**Arabidopsis thaliana LTP7 Non-specific lipid-transfer protein 7 [Q9ZUK6]**

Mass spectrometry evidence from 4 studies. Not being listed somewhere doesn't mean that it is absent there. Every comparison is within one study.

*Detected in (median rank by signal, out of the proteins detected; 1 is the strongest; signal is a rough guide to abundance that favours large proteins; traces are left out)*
- whole plant: #3400 of 10000 (1 study)

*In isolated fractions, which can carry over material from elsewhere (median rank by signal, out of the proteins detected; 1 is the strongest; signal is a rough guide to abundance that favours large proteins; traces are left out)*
- rosette, apoplast: #75 of 820 (1 study)

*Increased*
- lon1-1 mutant vs wild type Col-0, in 8-day-old dark-grown seedlings of Arabidopsis thaliana: 2.5× (n=3)

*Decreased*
- pNHP1 line vs wild type, in leaves of 28-day-old Arabidopsis thaliana plants: 2.2× (n=3)
- pNHP2 line vs wild type, in leaves of 28-day-old Arabidopsis thaliana plants: 2.2× (n=3)